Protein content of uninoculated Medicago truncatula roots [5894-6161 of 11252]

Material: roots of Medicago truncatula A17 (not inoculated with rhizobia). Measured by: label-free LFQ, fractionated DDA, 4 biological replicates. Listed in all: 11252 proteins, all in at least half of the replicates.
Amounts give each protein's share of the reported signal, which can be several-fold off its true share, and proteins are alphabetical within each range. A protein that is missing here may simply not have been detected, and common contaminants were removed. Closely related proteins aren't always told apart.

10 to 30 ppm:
Gene or accession,Protein id,Protein
11405420,G7IBZ3,Plant inositol phosphorylceramide synthase
11406049,G7IRD7,Fatty acyl-CoA reductase
11406828,G7JV38,Beta-ureidopropionase-like protein
11406853,G7IH72,Mannosyltransferase
11407187,A2Q158,Pre-mRNA-splicing factor 38
11408427,G7JGD1,LRR receptor-like kinase family protein
11408517,G7I9K1,Carboxypeptidase
11409324,G7JFA7,"Transmembrane protein, putative"
11409460,G7K058,"2-phytyl-1,4-beta-naphthoquinone methyltransferase, chloroplastic"
11409641,G7LAV3,"Putative small GTPase superfamily, P-loop containing nucleoside triphosphate hydrolase"
11409815,G7JCT6,Zinc-binding protein
11410322,G7J9E3,Linker histone H1 and h5 family protein
11410591,G7K599,"Putative aminoacyltransferase, E1 ubiquitin-activating enzyme"
11410597,G7JWB3,Putative K domain-containing protein
11410773,G7ISN0,Hexosyltransferase
11410991,G7JIW5,Peroxisome biogenesis protein
11411297,G7K217,Putative transcription factor WD40-like family
11411326,G7LD05,Cytochrome P450 family monooxygenase
11411611,G7J8G8,Alkaline/neutral invertase
11412805,G7IHK7,NDX1 homeobox protein
11412967,G7JEW1,Flowering time control FPA-like protein
11413210,G7JNY1,DNA helicase
11413598,G7JPE4,Root cap/late embryogenesis-like protein
11413709,G7LDE8,"Pigment defective 320 protein, putative"
11413876,G7IKZ8,"Complex 1 protein, LYR family protein"
11414799,Q2HSZ6,Dual specificity phosphatase domain protein
11414882,G7ICW4,PPR containing plant protein
11415047,G7KPS8,Calcium-dependent ARF-type GTPase activating family protein
11415259,G7IVT5,Choline/ethanolamine kinase
11415384,G7IH16,2OG-Fe(II) oxygenase family oxidoreductase
11415540,G7JXS2,Protein DETOXIFICATION
11415666,G7I853,"Cyclin H, putative"
11415829,G7J7Z9,Plant/F12P19-7 protein
11416488,G7JGG2,AT-hook motif nuclear-localized protein
11417034,G7L788,Glutathione S-transferase
11417123,G7IMU8,Chitinase
11417690,G7IIU2,Putative transcription factor WD40-like family
11418223,G7J7T8,tRNA-dihydrouridine(47) synthase
11418478,A2Q3L5,ARM repeat CCCH-type zinc finger protein
11420161,G7J465,GrpE protein homolog
11420317,G7IYK7,Glycoside hydrolase family 5 protein
11420450,G7J985,Cytoplasmic tRNA 2-thiolation protein 1
11421655,A2Q3F1,Cornichon
11422202,G7J4Z5,Putative transcription factor MYB/SANT family
11422351,G7I311,"Transcription factor bZIP protein, putative"
11422514,G7J6H1,"Transmembrane protein, putative"
11422519,G7J7R7,Clathrin-binding protein
11422868,G7JK95,Putative diaminohydroxyphosphoribosylaminopyrimidine deaminase
11422923,G7KNR7,AT-hook motif nuclear-localized protein
11424830,G7KCF3,Syntaxin of plants protein
11425128,G7IL82,Uncharacterized protein
11425589,G7J4G1,Plastocyanin-like domain protein
11427084,Q2HRW3,"Transmembrane protein, putative"
11427228,G7KWF4,"Endonuclease or glycosyl hydrolase, putative"
11427422,G7L9I3,Emp24/gp25L/p24 family protein
11427456,G7K7V7,"Complex 1 protein, LYR family protein"
11427675,G7KKU7,"Starch synthase, chloroplastic/amyloplastic"
11427880,G7IW55,"Plant U-box protein, putative"
11427930,G7JHV5,Phosphatase 2C family protein
11429467,G7L8D3,"NADH dehydrogenase 1 alpha subcomplex, assembly factor 1"
11429826,G7K7J7,Calcineurin-metallo-phosphoesterase-like protein
11430465,G7J2R2,Putative NAD(P)H oxidase (H(2)O(2)-forming)
11431963,G7JB32,RNA-dependent RNA polymerase
11432279,G7K7M2,LysM receptor kinase K1B
11432331,G7J7K1,Putative legumain protein
11432831,G7I5R5,Exocyst subunit Exo70 family protein
11433192,B7FGJ0,Uncharacterized protein
11433227,G7J7D8,50S ribosomal protein L11P
11433621,G7KX29,Putative saposin
11433785,G7J365,Clathrin assembly protein
11433864,G7INV8,Potassium transporter
11434433,B7FKS2,Prolyl 4-hydroxylase alpha-like protein
11435052,G7J2Q1,Suppressor OF protein silencing protein
11435068,G7J3D7,Putative transcription factor MYB/SANT family
11436115,G7J415,Putative K domain-containing protein
11436827,G7JVZ6,Flavin-containing monooxygenase
11437124,G7K4P7,Outward rectifying potassium channel protein
11438023,G7IUY5,Cytochrome P450 family 71 protein
11438115,G7JNG2,Uncharacterized protein
11438317,G7KXV1,CASP-like protein
11438348,G7ILR4,Ubiquitin-specific protease family C19 protein
11438963,G7LE42,"Methyltransferase PMT26-like protein, putative"
11440408,G7J2H9,Putative transcription factor MYB family
11440452,B4XH97,Putative transcription factor WD40-like family
11440749,G7J1T1,Putative nucleotide-binding alpha-beta plait domain-containing protein
11441027,G7KZC3,Nod factor-binding lectin-nucleotide phosphohydrolase
11441873,G7IFP4,SAC3/GANP/Nin1/mts3/eIF-3 p25 family protein
11441996,G7IUM0,Nuclear pore complex protein NUP35
11442381,G7KNX4,DUF538 family protein
11442389,G7KR97,Acting on ester bonds hydrolase
11442951,G7L125,Regulation of nuclear pre-mRNA domain protein
11443098,G7KQI1,Plant acid phosphatase
11443583,G7JJS3,Protein DETOXIFICATION
11443727,G7JQ23,BTB/POZ and MATH domain protein
11444991,G7IAV1,"Putative tetratricopeptide repeat protein 5, OB"
11446464,G7KW97,Xyloglucan endotransglucosylase/hydrolase
11446480,Q2HVU7,Cation/H+ exchanger 3
11446710,G7IJ19,Putative transcription factor bZIP family
11446837,G7IK78,ATP-dependent RNA helicase DHX35
25479775,G7KHF7,50S ribosomal protein L20
25481871,I3S7F1,Uncharacterized protein
25482425,A0A072VGC8,GRAS family transcription factor
25482921,G7ZY98,"Transmembrane protein, putative"
25483071,I3SDX8,Polyketide cyclase/dehydrase and lipid transporter
25483969,A0A072VKN3,Heavy metal-associated domain protein
25484110,A0A072VLB2,"Arginine biosynthesis bifunctional protein ArgJ, chloroplastic"
25484197,A0A072VKY1,Multidrug resistance protein ABC transporter family protein
25484614,A0A072VMC6,Disease resistance protein (CC-NBS-LRR class) family protein
25484632,I3SEP8,Prefoldin subunit 4
25484786,A0A072VML9,DegP protease
25485103,A0A072VQ08,ACI13-like protein
25485470,A0A072W1L5,Elongator complex-like protein
25486461,A0A072V846,PHD finger alfin-like protein
25486480,A0A072V862,Replication protein A subunit
25486616,A0A072V7B9,Receptor-like kinase plant
25487170,A0A072VA84,2OG-Fe(II) oxygenase family oxidoreductase
25487199,A0A072VK73,NAD/NADH kinase family protein
25487627,A0A072VAN9,Photosystem II Pbs27 protein
25488159,A0A072VGK4,mTERF protein
25488616,A0A072V4B8,Cytochrome P450 family 82 protein
25488811,A0A072UV09,Putative xyloglucan 6-xylosyltransferase
25488887,A0A072UV79,2OG-Fe(II) oxygenase family oxidoreductase
25489103,I3SWS9,30S ribosomal protein S10
25489555,A0A072UZS8,RING-type E3 ubiquitin transferase
25489717,A0A072V123,Chalcone and stilbene synthase family protein
25489853,A0A072V2I1,Dual specificity phosphatase domain protein
25490721,A0A072V7D7,"NOL1/NOP2/sun family RNA methylase, putative"
25491179,A0A072UHD8,Ubiquitin-specific protease family C19 protein
25491224,A0A072UGM0,Nuclear protein
25491506,A0A072UHQ4,Laccase
25491518,A0A072UH15,F-box SKIP22-like protein
25491617,A0A072UHE7,DUF641 family protein
25491729,A0A072UHJ4,Putative Rho GTPase activation protein
25491955,A0A072UIB0,Putative non-specific serine/threonine protein kinase transcription factor C2H2 family
25492064,A0A072UUQ2,Photosystem II biogenesis protein
25492744,A0A072UL76,BURP domain protein
25492782,I3S543,Peptidyl-prolyl cis-trans isomerase
25492915,A0A072UMV6,Dirigent protein
25493193,A0A072UN28,Cytochrome P450 family 71 protein
25493695,A0A072UPJ4,Cytochrome P450 family 71 protein
25493739,A0A072UQ27,Chromosome segregation protein Spc25
25494438,A0A072UMR5,Putative WEB family protein
25495179,A0A072U6Y5,Putative dual-specificity kinase TKL-Pl-4 family
25496684,A0A072ULV3,Protein-S-isoprenylcysteine O-methyltransferase
25496888,A0A072UBA1,Putative transcription factor C2H2 family
25496990,A0A072UMY9,Phosphoinositide 3-kinase regulatory subunit-like protein
25497744,A0A072TYM0,Omega-hydroxypalmitate O-feruloyl transferase
25498749,B7FKT6,GDSL-like lipase/acylhydrolase
25499225,A0A072U3H2,Deoxyhypusine hydroxylase
25499467,A0A072U3C0,Harpin-induced-like protein
25499588,A0A072UF33,Heat shock factor-binding protein
25499715,A0A072U4H1,Heat shock protein-binding protein
25500039,A0A072TJX1,Protein prenyltransferase alpha subunit repeat protein
25500581,G7ZZ39,"Chlorophyll a-b binding protein, chloroplastic"
25501297,A0A072U2G1,Putative spermidine synthase
25501401,A0A072TRQ6,L-type lectin-domain receptor kinase IX.1
25501785,A0A072TT00,Xyloglucan endotransglucosylase/hydrolase
25501796,A0A072TUY9,Non-specific serine/threonine protein kinase
25501880,A0A072TUF1,DNA helicase
25502253,A0A072TV36,Serine/Threonine kinase family protein
25502324,A0A072TP47,Methyltransferase
25502398,A0A072TPW8,LRR and NB-ARC domain disease resistance protein
A0A072TIY1,A0A072TIY1,Flavonol synthase/flavanone 3-hydroxylase
A0A072TMN8,A0A072TMN8,Putative vacuolar sorting protein 39/Transforming growth factor beta receptor-associated domain 1
A0A072TWS4,A0A072TWS4,Actin-related protein 2
A0A072U2X8,A0A072U2X8,E3 ubiquitin-protein ligase
A0A072U710,A0A072U710,"Transmembrane protein, putative"
A0A072U904,A0A072U904,Double-stranded RNA-binding motif protein
A0A072U9U8,A0A072U9U8,ABC transporter family protein
A0A072UAN3,A0A072UAN3,Putative citrate transporter-like domain-containing protein
A0A072UCD8,A0A072UCD8,Methyl-CpG-binding domain protein
A0A072UD33,A0A072UD33,Mitochondrial Rho GTPase
A0A072UES5,A0A072UES5,S-acyltransferase
A0A072UFG3,A0A072UFG3,GDSL-like lipase/acylhydrolase
A0A072UIC2,A0A072UIC2,Exosome complex exonuclease RRP6
A0A072UJ55,A0A072UJ55,2-phosphoglycerate kinase
A0A072UJ96,A0A072UJ96,"Growth inhibition and differentiation-like protein, putative"
A0A072UJJ1,A0A072UJJ1,"MAR-binding filament-like protein, putative"
A0A072UJV9,A0A072UJV9,Vacuolar fusion protein MON1 homolog
A0A072UNV5,A0A072UNV5,F-box-like/WD repeat TBL1XR1-like protein
A0A072URM1,A0A072URM1,Two-component response regulator
A0A072USM8,A0A072USM8,Glycyl-tRNA synthetase/glycine-tRNA ligase
A0A072V0Q7,A0A072V0Q7,"Glutathione S-transferase, amino-terminal domain protein"
A0A072V3C4,A0A072V3C4,"CW7 protein, putative"
A0A072V3N4,A0A072V3N4,ATP-dependent RNA helicase
A0A072V5C2,A0A072V5C2,Elongation factor Tu GTP-binding domain protein
A0A072V6S3,A0A072V6S3,EEIG1/EHBP1 protein amino-terminal domain protein
A0A072VA92,A0A072VA92,DNA repair helicase (Rad3)
A0A072VK31,A0A072VK31,LETM1-like protein
A0A072VLI9,A0A072VLI9,Histone-lysine N-methyltransferase SUVR2-like protein
A0A072VLY5,A0A072VLY5,Phospholipid-transporting ATPase
B7FGU6,B7FGU6,Histidine phosphotransfer protein
B7FJS9,B7FJS9,Putative armadillo-like helical protein
B7FJT3,B7FJT3,Putative transcription factor C2H2 family
G7I3D6,G7I3D6,Putative Rab-GTPase-TBC domain-containing protein
G7I7B3,G7I7B3,Putative transcription factor WD40-like family
G7IBE4,G7IBE4,HAUS augmin-like complex subunit-like protein
G7IBK4,G7IBK4,Peroxidase
G7IF88,G7IF88,Putative adenosinetriphosphatase
G7IJU3,G7IJU3,Peroxidase
G7ISL1,G7ISL1,DnaJ heat shock amino-terminal domain protein
G7IT78,G7IT78,Evolutionarily carboxy-terminal region protein
G7J552,G7J552,PWWP domain protein
G7J6G8,G7J6G8,Putative transcription factor MYB/SANT family
G7J6H5,G7J6H5,ARID/bright DNA-binding domain protein
G7J765,G7J765,Bifunctional dihydrofolate reductase-thymidylate synthase
G7J7E9,G7J7E9,"Starch synthase, chloroplastic/amyloplastic"
G7JAF7,G7JAF7,Cysteinyl-tRNA synthetase
G7JCF1,G7JCF1,Putative PWI domain-containing protein
G7JCS6,G7JCS6,Eukaryotic aspartyl protease family protein
G7JFI8,G7JFI8,Calcium-binding EF hand protein
G7JLT3,G7JLT3,GYF_2 domain-containing protein
G7JNT8,G7JNT8,RNA-dependent RNA polymerase
G7JSL9,G7JSL9,Receptor-like kinase theseus protein
G7JWN1,G7JWN1,Amino acid kinase family protein
G7JWQ4,G7JWQ4,Chorismate mutase
G7JXI7,G7JXI7,Putative senescence/spartin-associated
G7JXV5,G7JXV5,Appr-1-P processing enzyme family protein
G7JYQ3,G7JYQ3,"Mediator of RNA polymerase II transcription subunit 8, putative"
G7K1I9,G7K1I9,Pollen thioesterase
G7K3Y9,G7K3Y9,WAT1-related protein
G7K541,G7K541,Putative chromatin regulator PHD family
G7K650,G7K650,Vacuolar iron transporter-like protein
G7K8M8,G7K8M8,"Putative syntaxin-5, Sly1p-binding domain-containing protein"
G7KCU3,G7KCU3,Uncharacterized protein
G7KFU3,G7KFU3,Autophagy protein 5
G7KQK8,G7KQK8,Cytochrome P450 family monooxygenase
G7KQW9,G7KQW9,Putative signal-recognition-particle GTPase
G7KW28,G7KW28,LURP-one-like protein
G7KXS7,G7KXS7,No exine formation protein
G7L058,G7L058,GTP cyclohydrolase I 1
G7L350,G7L350,Saccharopine dehydrogenase-like protein
G7L780,G7L780,NAD(P)-binding rossmann-fold protein
G7L871,G7L871,"NADPH:adrenodoxin oxidoreductase, mitochondrial"
G7ZYQ8,G7ZYQ8,BTB/POZ domain protein POB1
I3S6I3,I3S6I3,Oxygen-evolving complex/thylakoid lumenal 25.6 kDa protein
MtPT6,B2G3Q0,High affinity inorganic phosphate transporter
MTR_1g008980,G7I544,ABC1 family protein
MTR_1g037570,A0A072VHP0,SET domain protein
MTR_1g096970,A0A072VPK0,DUF668 family protein
MTR_1g102030,G7IC43,GDP-fucose protein O-fucosyltransferase
MTR_1g114540,G7IEA4,p-loop nucleoside triphosphate hydrolase superfamily protein
MTR_2g011640,A0A072V582,"Serine/Threonine-kinase abkC-like protein, putative"
MTR_2g015370,G7IK83,Calmodulin-binding protein
MTR_2g022540,A0A072V628,"Transmembrane protein, putative"
MTR_2g039320,A2Q545,DUF4408 domain protein
MTR_2g048470,G7IGI6,Uncharacterized protein
MTR_3g084850,G7JBD1,Phytoene dehydrogenase/chromoplastic protein
MTR_3g086020,G7J2I5,Anthranilate N-benzoyltransferase
MTR_4g021500,A0A072UH88,1-O-acylglucose:anthocyanin acyltransferase
MTR_4g051130,G7JG05,Multifunctional fusion protein
MTR_4g100800,G7JIV3,Agenet domain protein
MTR_5g006640,G7K3R0,PPR containing plant-like protein
MTR_5g069780,G7K6A4,ATP-dependent zinc metalloprotease FTSH protein
MTR_6g087070,G7KPU7,Casein kinase I-like protein
MTR_7g056510,A0A072UA25,G-type lectin S-receptor-like Serine/Threonine-kinase
MTR_7g067540,G7KRB2,Double-stranded RNA-binding motif protein
MTR_7g069180,A0A072U0A0,"Disease resistance protein (TIR-NBS-LRR class), putative"
MTR_7g079850,A2Q167,GDT1 family protein
MTR_7g089260,G7L5W5,Pentatricopeptide (PPR) repeat protein
MTR_7g108610,G7KRV4,Heat shock factor-binding protein
MTR_8g023445,A0A072TMT8,DNA-directed RNA polymerase subunit beta
MTR_8g035720,G7LDJ5,Sulfotransferase
MTR_8g085290,G7LHV2,Actin-related protein 2/3 complex subunit 4
MTR_8g087740,G7L7B9,"LRR receptor-like Serine/Threonine-kinase RFK1, putative"
MTR_8g100045,A0A072TUU6,Phosphoribosylformylglycinamidine synthase
MTR_8g102340,G7L7E3,"Glucan endo-1,3-beta-glucosidase-like protein"
MTR_8g103240,G7L878,Cyclin-dependent kinase